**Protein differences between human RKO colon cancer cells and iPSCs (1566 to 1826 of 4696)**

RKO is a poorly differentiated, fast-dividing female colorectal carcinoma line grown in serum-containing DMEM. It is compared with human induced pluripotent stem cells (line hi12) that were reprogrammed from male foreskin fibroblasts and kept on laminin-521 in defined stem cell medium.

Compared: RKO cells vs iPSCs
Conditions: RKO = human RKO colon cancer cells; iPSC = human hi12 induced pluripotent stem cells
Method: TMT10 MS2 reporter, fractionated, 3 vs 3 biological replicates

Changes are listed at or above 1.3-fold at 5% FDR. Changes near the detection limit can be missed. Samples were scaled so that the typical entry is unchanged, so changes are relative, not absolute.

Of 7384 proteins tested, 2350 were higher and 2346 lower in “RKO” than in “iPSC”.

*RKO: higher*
DDHD1 Phospholipase DDHD1 | 2.2-fold
TMED2 Transmembrane emp24 domain-containing protein 2 | 2.2-fold
NAAA N-acylethanolamine-hydrolyzing acid amidase | 2.2-fold
COX5B Cytochrome c oxidase subunit 5B, mitochondrial | 2.2-fold
ATP6V1E1/ATP6V1E2 V-type proton ATPase subunit E 1 | 2.2-fold
GNPNAT1 Glucosamine 6-phosphate N-acetyltransferase | 2.2-fold
M6PR Cation-dependent mannose-6-phosphate receptor | 2.2-fold
EFNB1 Ephrin-B1 | 2.2-fold
NIN Ninein | 2.2-fold
OXCT1 Succinyl-CoA:3-ketoacid coenzyme A transferase 1, mitochondrial | 2.2-fold
ST7 Suppressor of tumorigenicity 7 protein | 2.2-fold
DGKH Diacylglycerol kinase eta | 2.2-fold
NFAT5 Nuclear factor of activated T-cells 5 | 2.2-fold
PANK3 Pantothenate kinase 3 | 2.2-fold
SBDS Ribosome maturation protein SBDS | 2.2-fold
SNAPIN SNARE-associated protein Snapin | 2.2-fold
MYCBP c-Myc-binding protein | 2.2-fold
SLC38A1 Sodium-coupled neutral amino acid symporter 1 | 2.2-fold
UBP1 Upstream-binding protein 1 | 2.2-fold
TXN2 Thioredoxin, mitochondrial | 2.2-fold
CALM3/CALM2/CALM1 Calmodulin-3 | 2.2-fold
WASHC2A WASH complex subunit 2A | 2.2-fold
EGFL7 Epidermal growth factor-like protein 7 | 2.2-fold
HLCS Biotin--protein ligase | 2.2-fold
NUCB2 Nucleobindin-2 | 2.2-fold
CLIP1 CAP-Gly domain-containing linker protein 1 | 2.2-fold
FBXO30 F-box only protein 30 | 2.2-fold
UBE2J1 Ubiquitin-conjugating enzyme E2 J1 | 2.2-fold
HID1 Protein HID1 | 2.2-fold
DPM3 Dolichol-phosphate mannosyltransferase subunit 3 | 2.2-fold
STAM2 Signal transducing adapter molecule 2 | 2.2-fold
ZBTB33 Transcriptional regulator Kaiso | 2.2-fold
SLBP Histone RNA hairpin-binding protein | 2.2-fold
CDK4 Cyclin-dependent kinase 4 | 2.2-fold
RCOR1 REST corepressor 1 | 2.2-fold
YBX3 Y-box-binding protein 3 | 2.2-fold
TSPAN3 Tetraspanin-3 | 2.2-fold
PPCS Phosphopantothenate--cysteine ligase | 2.2-fold
CCNE1 G1/S-specific cyclin-E1 | 2.2-fold
CTU1 Cytoplasmic tRNA 2-thiolation protein 1 | 2.2-fold
SOWAHC Ankyrin repeat domain-containing protein SOWAHC | 2.2-fold
LPCAT2 Lysophosphatidylcholine acyltransferase 2 | 2.2-fold
KHNYN Protein KHNYN | 2.2-fold
AKT1 RAC-alpha serine/threonine-protein kinase | 2.2-fold
CRYZL1 Quinone oxidoreductase-like protein 1 | 2.2-fold
S100A11 Protein S100-A11 | 2.2-fold
TTI1 TELO2-interacting protein 1 homolog | 2.2-fold
VPS53 Vacuolar protein sorting-associated protein 53 homolog | 2.2-fold
MAP3K20 Mitogen-activated protein kinase kinase kinase 20 | 2.2-fold
LDHA L-lactate dehydrogenase A chain | 2.2-fold
C8orf82 UPF0598 protein C8orf82 | 2.2-fold
NDFIP1 NEDD4 family-interacting protein 1 | 2.2-fold
ENPP4 Bis(5'-adenosyl)-triphosphatase ENPP4 | 2.2-fold
ZFTRAF1 Zinc finger TRAF-type-containing protein 1 | 2.2-fold
LRRFIP2 Leucine-rich repeat flightless-interacting protein 2 | 2.2-fold
MRS2 Magnesium transporter MRS2 homolog, mitochondrial | 2.2-fold
CYRIB CYFIP-related Rac1 interactor B | 2.2-fold
PRDX4 Peroxiredoxin-4 | 2.2-fold
EPS8 Epidermal growth factor receptor kinase substrate 8 | 2.2-fold
MED13L Mediator of RNA polymerase II transcription subunit 13-like | 2.2-fold
NUP58 Nucleoporin p58/p45 | 2.2-fold
EXOSC7 Exosome complex component RRP42 | 2.2-fold
HSDL1 Inactive hydroxysteroid dehydrogenase-like protein 1 | 2.2-fold
INF2 Inverted formin-2 | 2.2-fold
EPG5 Ectopic P granules protein 5 homolog | 2.2-fold
PDE12 2',5'-phosphodiesterase 12 | 2.2-fold
ABHD6 Monoacylglycerol lipase ABHD6 | 2.2-fold
FAM204A Protein FAM204A | 2.2-fold
CD109 CD109 antigen | 2.2-fold
ABCF2 ATP-binding cassette sub-family F member 2 | 2.1-fold
WDR73 Integrator complex assembly factor WDR73 | 2.1-fold
GET3 ATPase GET3 | 2.1-fold
VPS13A Intermembrane lipid transfer protein VPS13A | 2.1-fold
FOXJ3 Forkhead box protein J3 | 2.1-fold
VPS4A Vacuolar protein sorting-associated protein 4A | 2.1-fold
GNS N-acetylglucosamine-6-sulfatase | 2.1-fold
ATP6V1H V-type proton ATPase subunit H | 2.1-fold
VWA8 von Willebrand factor A domain-containing protein 8 | 2.1-fold
TIMM8A Mitochondrial import inner membrane translocase subunit Tim8 A | 2.1-fold
EOGT EGF domain-specific O-linked N-acetylglucosamine transferase | 2.1-fold
JAK1 Tyrosine-protein kinase JAK1 | 2.1-fold
PTPMT1 Phosphatidylglycerophosphatase and protein-tyrosine phosphatase 1 | 2.1-fold
ZBTB7A Zinc finger and BTB domain-containing protein 7A | 2.1-fold
NEK7 Serine/threonine-protein kinase Nek7 | 2.1-fold
RBM28 RNA-binding protein 28 | 2.1-fold
PTPA Serine/threonine-protein phosphatase 2A activator | 2.1-fold
ZFPL1 Zinc finger protein-like 1 | 2.1-fold
DUSP3 Dual specificity protein phosphatase 3 | 2.1-fold
AFTPH Aftiphilin | 2.1-fold
PIP4K2C Phosphatidylinositol 5-phosphate 4-kinase type-2 gamma | 2.1-fold
MRTO4 mRNA turnover protein 4 homolog | 2.1-fold
GPCPD1 Glycerophosphocholine phosphodiesterase GPCPD1 | 2.1-fold
SH3BP5 SH3 domain-binding protein 5 | 2.1-fold
NUB1 NEDD8 ultimate buster 1 | 2.1-fold
RALB Ras-related protein Ral-B | 2.1-fold
TOR4A Torsin-4A | 2.1-fold
TECPR1 Tectonin beta-propeller repeat-containing protein 1 | 2.1-fold
RAP2B Ras-related protein Rap-2b | 2.1-fold
ETS1 Protein C-ets-1 | 2.1-fold
RAB14 Ras-related protein Rab-14 | 2.1-fold
TPRG1L Tumor protein p63-regulated gene 1-like protein | 2.1-fold
ERAP1 Endoplasmic reticulum aminopeptidase 1 | 2.1-fold
PPA1 Inorganic pyrophosphatase | 2.1-fold
TNIP1 TNFAIP3-interacting protein 1 | 2.1-fold
RABL6 Rab-like protein 6 | 2.1-fold
UBASH3B Ubiquitin-associated and SH3 domain-containing protein B | 2.1-fold
NAPRT Nicotinate phosphoribosyltransferase | 2.1-fold
MT1G Metallothionein-1G | 2.1-fold
COX4I1 Cytochrome c oxidase subunit 4 isoform 1, mitochondrial | 2.1-fold
SH3GLB2 Endophilin-B2 | 2.1-fold
PURB Transcriptional regulator protein Pur-beta | 2.1-fold
STX12 Syntaxin-12 | 2.1-fold
FKBP4 Peptidyl-prolyl cis-trans isomerase FKBP4 | 2.1-fold
PPID Peptidyl-prolyl cis-trans isomerase D | 2.1-fold
GPC1 Glypican-1 | 2.1-fold
SMNDC1 Survival of motor neuron-related-splicing factor 30 | 2.1-fold
MTERF3 Transcription termination factor 3, mitochondrial | 2.1-fold
ALAS1 5-aminolevulinate synthase, non-specific, mitochondrial | 2.1-fold
NQO1 NAD(P)H dehydrogenase [quinone] 1 | 2.1-fold
C11orf68 UPF0696 protein C11orf68 | 2.1-fold
STX1A Syntaxin-1A | 2.1-fold
ADGRE5 Adhesion G protein-coupled receptor E5 | 2.1-fold
MGAT5 Alpha-1,6-mannosylglycoprotein 6-beta-N-acetylglucosaminyltransferase A | 2.1-fold
ZER1 Protein zer-1 homolog | 2.1-fold
RBFOX2 RNA binding protein fox-1 homolog | 2.1-fold
TESC Calcineurin B homologous protein 3 | 2.1-fold
ATR Serine/threonine-protein kinase ATR | 2.1-fold
FHIP2B FHF complex subunit HOOK-interacting protein 2B | 2.1-fold
USP22 Ubiquitin carboxyl-terminal hydrolase 22 | 2.1-fold
ZFYVE16 Zinc finger FYVE domain-containing protein 16 | 2.1-fold

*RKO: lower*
CTNNA1 Catenin alpha-1 | 2.6-fold
LRIG1 Leucine-rich repeats and immunoglobulin-like domains protein 1 | 2.6-fold
AFAP1 Actin filament-associated protein 1 | 2.6-fold
INPP5B Type II inositol 1,4,5-trisphosphate 5-phosphatase | 2.6-fold
HMGCR 3-hydroxy-3-methylglutaryl-coenzyme A reductase | 2.6-fold
MAP7 Ensconsin | 2.6-fold
MTA3 Metastasis-associated protein MTA3 | 2.6-fold
ZMYM1 Zinc finger MYM-type protein 1 | 2.6-fold
SMAD4 Mothers against decapentaplegic homolog 4 | 2.6-fold
TJP3 Tight junction protein ZO-3 | 2.6-fold
ALMS1 Centrosome-associated protein ALMS1 | 2.6-fold
PUS7 Pseudouridylate synthase 7 homolog | 2.6-fold
TMEM165 Putative divalent cation/proton antiporter TMEM165 | 2.6-fold
PACS2 Phosphofurin acidic cluster sorting protein 2 | 2.6-fold
CAVIN3 Caveolae-associated protein 3 | 2.6-fold
MSH2 DNA mismatch repair protein Msh2 | 2.6-fold
MRFAP1 MORF4 family-associated protein 1 | 2.6-fold
SKA1 SKA complex subunit 1 | 2.6-fold
DAPK1 Death-associated protein kinase 1 | 2.6-fold
ENOPH1 Enolase-phosphatase E1 | 2.6-fold
BEND3 BEN domain-containing protein 3 | 2.6-fold
CHPF Chondroitin sulfate synthase 2 | 2.6-fold
PIF1 ATP-dependent DNA helicase PIF1 | 2.6-fold
ATP6V0A2 V-type proton ATPase 116 kDa subunit a 2 | 2.6-fold
IFT70A Intraflagellar transport protein 70A | 2.6-fold
ARVCF Splicing regulator ARVCF | 2.6-fold
PLK1 Serine/threonine-protein kinase PLK1 | 2.6-fold
KIAA1217 Sickle tail protein homolog | 2.6-fold
PARD6B Partitioning defective 6 homolog beta | 2.6-fold
TKT Transketolase | 2.5-fold
CALD1 Caldesmon | 2.5-fold
CEP170 Centrosomal protein of 170 kDa | 2.5-fold
UBTD2 Ubiquitin domain-containing protein 2 | 2.5-fold
MIS18A Protein Mis18-alpha | 2.5-fold
GAN Gigaxonin | 2.5-fold
NTHL1 Endonuclease III-like protein 1 | 2.5-fold
SORT1 Sortilin | 2.5-fold
PINX1 PIN2/TERF1-interacting telomerase inhibitor 1 | 2.5-fold
TCF12 Transcription factor 12 | 2.5-fold
SASH1 SAM and SH3 domain-containing protein 1 | 2.5-fold
TCEAL2 Transcription elongation factor A protein-like 2 | 2.5-fold
GNPTAB N-acetylglucosamine-1-phosphotransferase subunits alpha/beta | 2.5-fold
RMI2 RecQ-mediated genome instability protein 2 | 2.5-fold
KIF20A Kinesin-like protein KIF20A | 2.5-fold
BOD1L1 Biorientation of chromosomes in cell division protein 1-like 1 | 2.5-fold
PDLIM5 PDZ and LIM domain protein 5 | 2.5-fold
SLC16A7 Monocarboxylate transporter 2 | 2.5-fold
PELP1 Proline-, glutamic acid- and leucine-rich protein 1 | 2.5-fold
TRIM11 E3 ubiquitin-protein ligase TRIM11 | 2.5-fold
PEX6 Peroxisomal ATPase PEX6 | 2.5-fold
CDCA7 Cell division cycle-associated protein 7 | 2.5-fold
NOVA2 RNA-binding protein Nova-2 | 2.5-fold
XPA DNA repair protein complementing XP-A cells | 2.5-fold
TCEAL3/TCEAL6 Transcription elongation factor A protein-like 3 | 2.5-fold
KANK1 KN motif and ankyrin repeat domain-containing protein 1 | 2.5-fold
RABAC1 Prenylated Rab acceptor protein 1 | 2.5-fold
EXD2 Exonuclease 3'-5' domain-containing protein 2 | 2.5-fold
ABHD12 Lysophosphatidylserine lipase ABHD12 | 2.5-fold
CRTAP Cartilage-associated protein | 2.5-fold
SMARCAL1 SWI/SNF-related matrix-associated actin-dependent regulator of chromatin subfamily A-like protein 1 | 2.5-fold
ENAH Protein enabled homolog | 2.5-fold
PLEKHA5 Pleckstrin homology domain-containing family A member 5 | 2.5-fold
NFYC Nuclear transcription factor Y subunit gamma | 2.5-fold
KDM4A Lysine-specific demethylase 4A | 2.5-fold
ATG4C Cysteine protease ATG4C | 2.5-fold
TUBB Tubulin beta chain | 2.5-fold
ALPK3 Alpha-protein kinase 3 | 2.5-fold
OBSL1 Obscurin-like protein 1 | 2.4-fold
PFKFB2 6-phosphofructo-2-kinase/fructose-2,6-bisphosphatase 2 | 2.4-fold
FGFR4 Fibroblast growth factor receptor 4 | 2.4-fold
SASS6 Spindle assembly abnormal protein 6 homolog | 2.4-fold
PLCH1 1-phosphatidylinositol 4,5-bisphosphate phosphodiesterase eta-1 | 2.4-fold
PPM1B Protein phosphatase 1B | 2.4-fold
PYGO2 Pygopus homolog 2 | 2.4-fold
C1orf43 Protein C1orf43 | 2.4-fold
PTPRG Receptor-type tyrosine-protein phosphatase gamma | 2.4-fold
TTN Titin | 2.4-fold
MCM3 DNA replication licensing factor MCM3 | 2.4-fold
PALB2 Partner and localizer of BRCA2 | 2.4-fold
CBX2 Chromobox protein homolog 2 | 2.4-fold
ZNF202 Zinc finger protein 202 | 2.4-fold
TMEM205 Transmembrane protein 205 | 2.4-fold
COPG2 Coatomer subunit gamma-2 | 2.4-fold
RPAIN RPA-interacting protein | 2.4-fold
CASK Peripheral plasma membrane protein CASK | 2.4-fold
AKIRIN1/AKIRIN2 Akirin-1 | 2.4-fold
GALNT12 Polypeptide N-acetylgalactosaminyltransferase 12 | 2.4-fold
ABCD4 Lysosomal cobalamin transporter ABCD4 | 2.4-fold
MORC2 ATPase MORC2 | 2.4-fold
PTOV1 Prostate tumor-overexpressed gene 1 protein | 2.4-fold
AZGP1 Zinc-alpha-2-glycoprotein | 2.4-fold
RASAL2 Ras GTPase-activating protein nGAP | 2.4-fold
POLI DNA polymerase iota | 2.4-fold
CCDC14 Coiled-coil domain-containing protein 14 | 2.4-fold
PCK2 Phosphoenolpyruvate carboxykinase [GTP], mitochondrial | 2.4-fold
PSPH Phosphoserine phosphatase | 2.4-fold
ZCCHC3 Zinc finger CCHC domain-containing protein 3 | 2.4-fold
IRF3 Interferon regulatory factor 3 | 2.4-fold
GPX1 Glutathione peroxidase 1 | 2.4-fold
PRMT6 Protein arginine N-methyltransferase 6 | 2.4-fold
MAP4K3 Mitogen-activated protein kinase kinase kinase kinase 3 | 2.4-fold
GNG5 Guanine nucleotide-binding protein G(I)/G(S)/G(O) subunit gamma-5 | 2.4-fold
SHPK Sedoheptulokinase | 2.4-fold
SURF1 Surfeit locus protein 1 | 2.4-fold
HDGFL2 Hepatoma-derived growth factor-related protein 2 | 2.4-fold
STYX Serine/threonine/tyrosine-interacting protein | 2.4-fold
BPGM Bisphosphoglycerate mutase | 2.4-fold
MYO1D Unconventional myosin-Id | 2.4-fold
PKN1 Serine/threonine-protein kinase N1 | 2.4-fold
ASPM Abnormal spindle-like microcephaly-associated protein | 2.4-fold
RPAP2 Putative RNA polymerase II subunit B1 CTD phosphatase RPAP2 | 2.4-fold
IBTK Inhibitor of Bruton tyrosine kinase | 2.4-fold
YJU2 Splicing factor YJU2 | 2.4-fold
SCAF1 Splicing factor, arginine/serine-rich 19 | 2.4-fold
FSCN1 Fascin | 2.4-fold
ADD3 Gamma-adducin | 2.3-fold
MAPDA N6-Methyl-AMP deaminase | 2.3-fold
CDC20 Cell division cycle protein 20 homolog | 2.3-fold
CDK5RAP2 CDK5 regulatory subunit-associated protein 2 | 2.3-fold
PTPRK Receptor-type tyrosine-protein phosphatase kappa | 2.3-fold
FLCN Folliculin | 2.3-fold
ALG9 Alpha-1,2-mannosyltransferase ALG9 | 2.3-fold
AFM Afamin | 2.3-fold
MSTO1 Protein misato homolog 1 | 2.3-fold
PPP2R3A Serine/threonine-protein phosphatase 2A regulatory subunit B'' subunit alpha | 2.3-fold
DNM3 Dynamin-3 | 2.3-fold
ARHGEF40 Rho guanine nucleotide exchange factor 40 | 2.3-fold
RND3 Rho-related GTP-binding protein RhoE | 2.3-fold
N4BP2 NEDD4-binding protein 2 | 2.3-fold
EPCAM Epithelial cell adhesion molecule | 2.3-fold
FLVCR1 Choline/ethanolamine transporter FLVCR1 | 2.3-fold